# let-413 Protein Scribble homolog let-413 in Caenorhabditis elegans [O61967]

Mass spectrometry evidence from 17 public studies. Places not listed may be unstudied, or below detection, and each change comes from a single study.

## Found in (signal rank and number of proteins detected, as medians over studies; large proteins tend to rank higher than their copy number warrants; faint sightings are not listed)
L4 larva — #2300 of 6000 (1 study)
whole body — #2300 of 5200 (5 studies, 1800 to 4100)
whole organism — #2600 of 5100 (3 studies, 2500 to 2800)
young adult — #2700 of 5200 (2 studies, 2300 to 3100)
whole animal — #2700 of 5200 (2 studies)

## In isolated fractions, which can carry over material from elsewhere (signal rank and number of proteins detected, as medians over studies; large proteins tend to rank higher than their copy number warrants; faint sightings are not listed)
L4 larva, mitochondria — #1600 of 5900 (1 study)

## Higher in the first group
insoluble protein aggregates from Caenorhabditis elegans | day 6 vs day 0, wild type | 2.8× (n=3)
insoluble fraction of lysate from non-synchronized hsp-17 deletion Caenorhabditis elegans heated at 37 °C | added Sip1 vs no added chaperone | 2.6× (n=4)
whole wild-type Caenorhabditis elegans worms grown on E. coli | metformin (100 mM) vs untreated, in wild-type worms | 1.6× (n=3)

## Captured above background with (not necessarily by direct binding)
antiserum co-immunoprecipitations from lysate of mixed-stage Caenorhabditis elegans worms | Sip1 pull-down vs pre-immune serum control, at 20 °C | quantified only in Sip1 20 °C (n=3)
antiserum co-immunoprecipitations from lysate of mixed-stage Caenorhabditis elegans worms | Hsp16.2 pull-down vs pre-immune serum control, at 20 °C | quantified only in Hsp16.2 20 °C (n=3)
streptavidin pull-downs from young adult Caenorhabditis elegans with transgenes expressed in body wall muscle | UNC-45-miniTurbo proximity labelling vs UNC-45-FLAG negative control | quantified only in UNC-45 miniTurbo (n=5)
streptavidin pull-downs from young adult Caenorhabditis elegans with transgenes expressed in body wall muscle | UNC-45-miniTurbo proximity labelling vs muscle cytosolic TurboID | quantified only in UNC-45 miniTurbo (n=5)

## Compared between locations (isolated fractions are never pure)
Caenorhabditis elegans | gonad vs intestine, tissue pooled from five worms | quantified only in intestine, 5 worms (n=4)

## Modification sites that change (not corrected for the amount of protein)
S657 phosphorylation (O61967): L1 larvae of Caenorhabditis elegans | daf-15 knockdown vs control | 3.7× lower (n=10)